**Ribosome-releasing factor 2, mitochondrial (GFM2), Bos taurus [A6QNM2]**

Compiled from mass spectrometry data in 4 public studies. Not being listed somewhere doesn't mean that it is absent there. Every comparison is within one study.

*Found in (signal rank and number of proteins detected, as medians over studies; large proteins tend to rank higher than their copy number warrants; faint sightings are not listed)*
- kidney [no. 1800 of 5200 (1 study)]
- MDBK cells [no. 2000 of 3100 (1 study)]
- myoblasts [no. 2500 of 4800 (1 study)]
- MDBK cells (Bos taurus with Caprine alphaherpesvirus 1) [no. 2000 of 3100 (1 study)]

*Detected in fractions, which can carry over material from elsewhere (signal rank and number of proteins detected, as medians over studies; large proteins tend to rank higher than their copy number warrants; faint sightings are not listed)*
- heart, mitochondria [no. 890 of 3500 (1 study)]